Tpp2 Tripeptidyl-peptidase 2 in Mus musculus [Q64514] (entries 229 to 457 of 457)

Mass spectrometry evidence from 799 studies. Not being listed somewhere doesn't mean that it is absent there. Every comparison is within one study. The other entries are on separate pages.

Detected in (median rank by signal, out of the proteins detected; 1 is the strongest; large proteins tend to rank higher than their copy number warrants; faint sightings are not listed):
olfactory bulb — rank 1000 of 3600 (3 studies, 730 to 1800)
spinal cord — rank 980 of 3300 (5 studies, 690 to 1400)
gastric epithelial cells — rank 1100 of 4400 (1 study)
leukemia stem cells — rank 1300 of 6100 (2 studies, 1200 to 1500)
bone marrow-derived dendritic cells (Mus musculus with Murine coronavirus) — rank 880 of 2600 (1 study)
soleus muscle — rank 1000 of 3500 (8 studies, middle half 600 to 1200)
ear dermis — rank 780 of 2000 (1 study)
heart — rank 1100 of 3700 (31 studies, middle half 660 to 1500)
right ventricle — rank 1200 of 4900 (3 studies, 960 to 2200)
extensor digitorum longus muscle — rank 1000 of 3400 (2 studies, 620 to 1400)
motor cortex — rank 810 of 2100 (1 study)
activated T cells — rank 850 of 2300 (1 study)
sublingual gland — rank 1100 of 3900 (1 study)
left ventricle — rank 1300 of 4800 (5 studies, 890 to 2200)
RIL-175 cells — rank 790 of 1900 (1 study)
submandibular gland — rank 1100 of 3900 (1 study)
stomach — rank 1600 of 7700 (3 studies, 1100 to 1700)
lung — rank 1400 of 5700 (18 studies, middle half 860 to 1600)
gonadal adipose tissue — rank 1500 of 6400 (1 study)
lung adenocarcinoma cells — rank 1400 of 5500 (1 study)
GT1-7 cells — rank 1100 of 3700 (1 study)
neural retina — rank 1500 of 6200 (2 studies, 1400 to 1600)
gonadal white adipocytes — rank 1700 of 7600 (1 study)
tibialis anterior muscle — rank 950 of 2500 (2 studies, 930 to 980)
podocytes — rank 1400 of 5500 (2 studies, 470 to 2400)
primary hepatocytes — rank 1400 of 4900 (2 studies, 1300 to 1400)
Hepa 1-6 cells — rank 1500 of 6100 (2 studies, 290 to 2800)
hepatocytes — rank 1400 of 5300 (4 studies, 330 to 2000)
cerebellum — rank 1200 of 3600 (11 studies, middle half 1100 to 1500)
astrocytes — rank 1600 of 6800 (2 studies, 720 to 2600)
muscle-tendon junction — rank 1200 of 3400 (1 study)
epididymal white adipose tissue — rank 1500 of 5500 (4 studies, 1000 to 2200)
skeletal muscle — rank 1200 of 3300 (15 studies, middle half 790 to 1300)
small intestine epithelium — rank 1300 of 4200 (2 studies, 930 to 1700)
bone marrow-derived dendritic cells — rank 1100 of 2900 (2 studies, 930 to 1300)
colon — rank 1200 of 3400 (11 studies, middle half 1100 to 1300)
muscle stem cells — rank 1600 of 5900 (2 studies, 740 to 2400)
back skin dermis — rank 900 of 1900 (1 study)
paw skin — rank 1700 of 6900 (2 studies, 1700 to 1800)
visceral adipose tissue — rank 1700 of 6300 (2 studies, 1100 to 2300)
subcutaneous adipose tissue — rank 1700 of 6200 (2 studies, 1200 to 2200)
3T3-L1 adipocytes — rank 1200 of 3000 (1 study)
tendon — rank 1200 of 3000 (2 studies, 1100 to 1300)
Paneth cells (Mus musculus with Salmonella enterica) — rank 1500 of 4600 (1 study)
Paneth cells — rank 1500 of 4600 (1 study)
sciatic nerve — rank 1600 of 5500 (6 studies, 460 to 2400)
aorta — rank 1500 of 4400 (3 studies, 1100 to 2500)
pancreas — rank 1900 of 7000 (3 studies, 190 to 2300)
hematopoietic progenitor cells — rank 1800 of 6600 (1 study)
cecum — rank 1400 of 4200 (1 study)
bone marrow-derived macrophages (Mus musculus with Mycobacterium avium) — rank 1000 of 2100 (1 study)
fetal liver HSPCs — rank 1400 of 3800 (1 study)
thoracic aorta — rank 2000 of 7900 (1 study)
cortical projection neurons — rank 860 of 1400 (1 study)
subcutaneous white adipose tissue — rank 1800 of 6100 (3 studies, 1600 to 1900)
quadriceps muscle — rank 1300 of 3100 (3 studies, 1200 to 1600)
kidney abscess (Mus musculus with Staphylococcus aureus) — rank 1100 of 2100 (1 study)
retina — rank 1600 of 4500 (11 studies, middle half 910 to 2000)
forebrain excitatory neurons — rank 1600 of 4700 (1 study)
kidney — rank 1800 of 5800 (20 studies, middle half 990 to 2000)
monocytic MDSCs — rank 1100 of 1900 (1 study)
microglia — rank 1800 of 5200 (9 studies, middle half 1200 to 2300)
brown adipose tissue — rank 1700 of 4600 (9 studies, middle half 1400 to 1800)
EpH4 cells — rank 1100 of 1800 (1 study)
granulosa cells — rank 1400 of 3200 (1 study)
blood plasma — rank 1300 of 2400 (1 study)
Purkinje cells — rank 1300 of 2600 (1 study)
caudate putamen — rank 990 of 1500 (1 study)
medial forebrain bundle — rank 1000 of 1500 (1 study)
kidney glomerulus — rank 2500 of 8800 (1 study)
abscess interface (Mus musculus with Staphylococcus aureus) — rank 1300 of 2200 (1 study)
adipose tissue — rank 2200 of 6500 (1 study)
splenic red pulp macrophages — rank 2200 of 6400 (1 study)
inhibitory forebrain neurons — rank 1800 of 3800 (1 study)
marginal zone B cells — rank 2000 of 4900 (1 study)
splenic marginal zone B cells — rank 2000 of 4900 (1 study)
hippocampal CA pyramidal cell layer — rank 1900 of 3800 (1 study)
intestinal crypts — rank 1900 of 3800 (2 studies, 1800 to 1900)
dentate gyrus granule cell layer — rank 1900 of 3700 (1 study)
cortical thymic epithelial cells — rank 1700 of 2900 (1 study)
brain endothelial cells — rank 2100 of 4300 (5 studies, 1600 to 3100)
intestinal epithelial cells — rank 2800 of 7300 (1 study)
glomerulus — rank 2200 of 4200 (3 studies, 1700 to 2600)
circle of Willis — rank 2200 of 4000 (1 study)
prostate — rank 2000 of 3100 (2 studies, 1900 to 2200)
mesangial cells — rank 2300 of 3500 (1 study)
glomerular endothelial cells — rank 2600 of 4000 (1 study)
hippocampal graft (Homo sapiens with Mus musculus) — rank 3800 of 7600 (1 study)
mammary xenograft tumor (Homo sapiens with Mus musculus) — rank 3900 of 8100 (1 study)
cortical GFP-negative cells — rank 3000 of 4700 (1 study)
kidney tubules — rank 3800 of 6100 (2 studies, 3700 to 3900)

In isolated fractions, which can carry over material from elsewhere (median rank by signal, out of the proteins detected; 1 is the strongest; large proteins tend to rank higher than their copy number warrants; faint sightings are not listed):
testis, 80S ribosomes — rank 1 of 1400 (1 study)
macrophages, ribosomes — rank 18 of 1400 (1 study)
lung, extracellular vesicles — rank 40 of 2600 (1 study)
MC3T3-E1 cells, matrix vesicles — rank 39 of 1600 (1 study)
RAW264.7 osteoclast-like cells, extracellular vesicles — rank 27 of 610 (1 study)
placenta, extracellular vesicles — rank 41 of 1200 (1 study)
testis, extracellular vesicles — rank 29 of 500 (1 study)
small intestine, extracellular vesicles — rank 42 of 900 (1 study)
primary myoblasts, cytoplasm — rank 120 of 3800 (1 study)
neocortex, 80S ribosomes — rank 99 of 2200 (1 study)
MH-S cells, extracellular vesicles — rank 150 of 4300 (1 study)
liver, extracellular vesicles — rank 90 of 1400 (1 study)
cerebral cortex, synaptoneurosomes — rank 280 of 8600 (1 study)
gastrocnemius muscle, soluble fraction — rank 210 of 4300 (1 study)
neocortex, polysomes — rank 160 of 2000 (1 study)
embryonic fibroblasts, cytoplasm — rank 220 of 2000 (1 study)
embryonic fibroblasts, membranes — rank 300 of 3700 (1 study)
cortical neurons, membranes — rank 230 of 1900 (1 study)
4T1 cells, extracellular vesicles — rank 170 of 1100 (1 study)
liver, post-nuclear supernatant — rank 320 of 3800 (1 study)
MIN6 cells, extracellular vesicles — rank 170 of 1100 (1 study)
skeletal muscle, cytosol — rank 210 of 1500 (1 study)
bone marrow-derived macrophages, culture medium — rank 200 of 1200 (1 study)
embryonic tissues, ribosomes — rank 150 of 570 (1 study)
embryonic stem cells, nucleus — rank 410 of 4200 (1 study)
splenic dendritic cells, intracellular compartment — rank 250 of 1500 (1 study)
bone marrow c-Kit+ cells, culture medium — rank 220 of 1000 (1 study)
cerebral cortex, cytosol — rank 660 of 8200 (1 study)
brain, synaptoneurosomes — rank 480 of 4300 (1 study)
B16-F10 cells, extracellular vesicles — rank 290 of 1500 (1 study)
astrocytes, culture medium — rank 440 of 3400 (1 study)
small intestinal epithelial cells, cytosol — rank 530 of 4900 (1 study)
hippocampus, cytosol — rank 670 of 7800 (1 study)
heart left ventricle, soluble fraction — rank 480 of 3800 (1 study)
C2C12 cells, cytoplasm — rank 650 of 6900 (1 study)
SCLC cells, extracellular vesicles — rank 380 of 2300 (1 study)
8661 pancreatic cancer cells, culture medium — rank 410 of 2600 (1 study)
9091 pancreatic cancer cells, culture medium — rank 420 of 2700 (1 study)
embryonic stem cells, cytosol — rank 480 of 3300 (1 study)
MIN6 cells, culture medium — rank 280 of 1100 (1 study)
brain, synaptic vesicles — rank 490 of 3100 (1 study)
pachytene/diplotene/diakinesis spermatocytes, chromatin — rank 400 of 2000 (1 study)
bone marrow, cytoplasm — rank 760 of 7300 (1 study)
T-cell blasts, exosomes — rank 500 of 3100 (1 study)
liver, cytoplasm — rank 730 of 6600 (1 study)
iKras PDAC cells, OOPS organic phase — rank 490 of 2800 (1 study)
dermal microvascular endothelial cells, extracellular vesicles — rank 530 of 3300 (1 study)
stem cells, chromatin — rank 630 of 4600 (1 study)
cerebral cortex, synaptosomes — rank 750 of 6400 (2 studies, 390 to 1100)
brain, membranes — rank 630 of 4300 (2 studies, 550 to 700)
cortical neuron neurites, neurites — rank 650 of 4500 (1 study)
B16-F1 cells, extracellular vesicles — rank 380 of 1500 (1 study)
brain endothelial cells, culture medium — rank 440 of 2000 (1 study)
cortical cultures, culture medium (Mus musculus with Human alphaherpesvirus 1) — rank 500 of 2600 (1 study)
pancreatic cancer cells, culture medium — rank 530 of 2800 (1 study)
hippocampus, synaptosomes — rank 830 of 6400 (2 studies, 420 to 1200)
cortical cultures, culture medium — rank 530 of 2500 (1 study)
pancreas, soluble fraction — rank 680 of 4000 (1 study)
cancer-associated fibroblasts, culture medium — rank 630 of 3400 (1 study)
retina photoreceptor segments, photoreceptor segments — rank 600 of 3000 (1 study)
cortical neuron soma, soma — rank 840 of 5800 (1 study)
T-cell blasts, T-cell immunological synaptosomes — rank 640 of 3300 (1 study)
mesothelial cells, cytosol — rank 740 of 4200 (1 study)
brain endothelial cells, extracellular vesicles — rank 810 of 4900 (1 study)
J774 macrophages, light membranes — rank 650 of 3100 (1 study)
bone marrow neutrophils, neutrophil extracellular traps — rank 810 of 4600 (1 study)
frontal cortex, synaptosomes — rank 700 of 3000 (1 study)
hepatic stellate cells, cytosol — rank 750 of 3100 (1 study)
heart, membranes — rank 950 of 4900 (1 study)
hippocampus, FACS-sorted mossy fiber synaptosomes — rank 690 of 2400 (1 study)
bone marrow neutrophils, neutrophil extracellular traps (Mus musculus with SFTS virus) — rank 900 of 4200 (1 study)
striatum, synaptosomes — rank 1300 of 7800 (1 study)
tail tendon, soluble fraction — rank 720 of 2500 (1 study)
embryonic stem cells, nuclear extract — rank 750 of 2700 (1 study)
spinal cord, insoluble fraction — rank 910 of 3800 (1 study)
liver, membranes — rank 890 of 3500 (1 study)
E0771 LM2 cells, plasma membrane — rank 880 of 3300 (1 study)
gonadal white adipocytes, culture medium — rank 1300 of 6900 (1 study)
inferior colliculus, synaptosome-enriched P2 fraction — rank 1200 of 4700 (1 study)
bone marrow, membranes — rank 1700 of 8900 (1 study)
small intestinal epithelial cells, membranes — rank 1500 of 6400 (1 study)

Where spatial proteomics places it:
cytosol — RAW264.7 cells

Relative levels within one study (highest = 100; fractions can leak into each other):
liver 100, brain 83, kidney 35
thymus 100, spleen 40, lung 11, kidney 1
BV-2 cells 100, cultured microglia 84, microglia 19
liver 100, brain 77, kidney 36
brain 100, heart 85, skeletal muscle 79, liver 79, down to kidney 37
dorsal root ganglion 100, dorsal spinal cord 48, paw skin 30, sciatic nerve 21
fractions of 4T1 cells: small extracellular vesicles 100, 2800 g pellet 55, large extracellular vesicles 33, blebbisomes 16, down to motile vesicles 6

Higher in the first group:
anti-IgM (40 h) vs naive [B cells purified from lymph nodes of adult C57BL/6 mice]: 1.7-fold (n=3)
anti-IgM + anti-CD40 (40 h) vs naive [B cells purified from lymph nodes of adult C57BL/6 mice]: 1.6-fold (n=3)
anti-IgM + anti-CD40 + IL-4 (40 h) vs naive [B cells purified from lymph nodes of adult C57BL/6 mice]: 1.5-fold (n=3)
Mtch2 siRNA knockdown vs control siRNA [mitochondria isolated from immortalized mouse brown adipocytes differentiated in culture]: 1.9-fold (n=4)
CD3/CD28 stimulation for 48 h vs not stimulated, Foxk1 knockout [CD8+ T cells from wild-type mice]: 1.8-fold (n=4)
DSS colitis day 10 vs healthy [decellularized extracellular matrix of colon from mice]: 2.3-fold (n=5)
DSS colitis day 38 vs healthy [decellularized extracellular matrix of colon from mice]: 3.4-fold (n=5)
epiblast-like cells (48 h differentiation) vs naive embryonic stem cells, both wild type [epiblast-like cells differentiated for 48 h from mouse J1 embryonic stem cells vs naive mouse J1 embryonic stem cells cultured in 2i/LIF]: 4.2-fold (n=3)
4 weeks high-fat diet then 4 weeks chow vs 8 weeks regular chow [epididymal visceral white adipose tissue of mice]: 1.8-fold (n=5)
medium from Atg7 knockout adipocytes vs medium from wild type adipocytes, both on high-fat diet [medium conditioned for 24 h by gonadal white adipose tissue adipocytes from high-fat-diet-fed mice]: 1.5-fold (n=4)
unilateral ureteral obstruction vs sham operation [kidney of adult mice]: 10-fold (n=5)
IgE, IL-4 and IL-33 vs untreated [cultured primary mouse mast cells]: 1.6-fold (n=4)
postnatal day 15 vs day 10 [oocytes isolated from mouse ovaries]: 1.5-fold (n=6)
DMXAA (4 h) vs DMSO [serum-free conditioned medium of mouse RAW264.7 macrophage cells]: 1.7-fold (n=3)
imiquimod with vehicle gel vs vehicle gel only [back skin of adult mice]: 1.7-fold (n=6)

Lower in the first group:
trametinib plus nintedanib (7 days) vs untreated [secreted proteins in concentrated culture supernatant of mouse 9091 pancreatic cancer cells]: 1.8-fold (n=3)
blastocyst vs full-grown oocyte [blastocysts from C57BL/6J female x PWK/PhJ male mice, cultured in vitro from 8-cell embryos vs full-grown oocytes of C57BL/6J female mice]: 1.6-fold (n=2)
aged vs postnatal day 25 [brain of mice]: 2.6-fold (n=3)
3 months vs 1 month old, wild type [crude synaptic vesicle fraction from brains of mice]: 1.6-fold (n=3)
12 weeks high-fat diet vs chow diet, in wild type [brown adipose tissue of mice]: 1.5-fold (n=4)
wild-type C. rodentium-attached cells (6 dpi) vs uninfected [EpCAM+ colonic epithelial cells sorted from distal colon of C57BL/6 mice]: 1.4-fold (n=3)
CRM12 C. rodentium-attached cells (6 dpi) vs uninfected [EpCAM+ colonic epithelial cells sorted from distal colon of C57BL/6 mice]: 1.3-fold (n=3)
C. rodentium-attached vs non-attached cells, wild-type infection at 6 dpi [EpCAM+ colonic epithelial cells sorted from distal colon of C57BL/6 mice]: 1.3-fold (n=3)
4 weeks vs 1 week of age [kidney of C57BL/6J mice]: 1.7-fold (n=10)
CCl4 vs olive oil control [liver of male C57BL/6 mice]: 1.5-fold (n=3)
high-fat diet alternating with ketogenic diet vs high-fat diet alone [liver of adult male C57BL/6J mice]: 1.5-fold (n=2)
long-acting glucagon analogue vs vehicle, chow diet [liver of mice]: 1.7-fold (n=4)
human aromatase overexpression (AROM+) vs wild type [testis of 11-month-old male mice]: 1.7-fold (n=3)
Mov10l1 conditional knockout vs littermate control [testes of adult mice]: 1.5-fold (n=5)

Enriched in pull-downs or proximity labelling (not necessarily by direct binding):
TBK1 pull-down vs GFP alone [affinity pull-downs from cultured mouse cells]: 2.5-fold (n=8)
TUBA4A pull-down vs GFP alone [affinity pull-downs from cultured mouse cells]: 2.1-fold (n=8)
BMAL1 pull-down vs IgG control, with benzonase [benzonase-treated chromatin immunoprecipitates from formaldehyde-crosslinked liver of C57BL/6N mice]: 3.3-fold (n=4)
APEX2 labeling vs APEX2-negative control [streptavidin pull-downs from ventral midbrain of adult mice with APEX2 expressed in dopaminergic neurons]: 6.2-fold (n=4)

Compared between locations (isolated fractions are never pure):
MoVes vs small EVs [extracellular vesicles from mouse 4T1 breast cancer cells]: 14-fold lower (n=3)
MoVes vs large EVs [extracellular vesicles from mouse 4T1 breast cancer cells]: 6.2-fold lower (n=3)
brain capillary fraction vs whole brain lysate [Mus musculus]: 3.3-fold lower (n=4)
isolated brain endothelial cells vs full brain tissue [Mus musculus]: 3.6-fold lower (n=4)
dorsal spinal cord vs dorsal root ganglia [Mus musculus]: 2-fold lower (n=6)
kidney vs brain [Mus musculus]: 2.4-fold lower (n=2)
kidney vs brain [Mus musculus]: 2.2-fold lower (n=2)
kidney vs liver, ZT4 [Mus musculus nuclear extract]: 4.3-fold lower (n=3)
kidney vs liver, ZT7 [Mus musculus nuclear extract]: 3.9-fold lower (n=3)
lung vs kidney [Mus musculus]: 12-fold higher (n=3)
nucleus vs cytosol [mouse neural stem cells]: 2-fold lower (n=4)
outer nuclear layer vs photoreceptor segments, in control mice [Mus musculus]: 2.8-fold lower (n=6)
epithelial cell-enriched fraction vs whole jejunum tissue [Mus musculus]: 2.8-fold lower (n=9)
TIS vs parental cell lysate [Mus musculus T-cell blasts]: 2.4-fold lower (n=3)
thymus vs spleen [Mus musculus]: 2.2-fold higher (n=3)

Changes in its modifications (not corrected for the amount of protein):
S183 phosphorylation (Q64514): human ULK1 re-expression vs vector control, both starved in HBSS [ULK1/ULK2 double knockout mouse embryonic fibroblasts]: 6.4-fold higher (n=5)